Title: NIPSNAP1 (Nipsnap homolog 1) in Chlorocebus sabaeus

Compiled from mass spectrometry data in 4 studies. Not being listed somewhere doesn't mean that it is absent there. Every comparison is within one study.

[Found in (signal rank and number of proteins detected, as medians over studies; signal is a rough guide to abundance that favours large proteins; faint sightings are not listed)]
• Vero E6 cells (Chlorocebus sabaeus with Severe acute respiratory syndrome coronavirus 2) — no. 1100 of 4400 (3 studies, 470 to 4300)
• COS-7 cells — no. 1700 of 7900 (1 study)
• Vero E6 cells — no. 2700 of 5100 (2 studies, 1100 to 4300)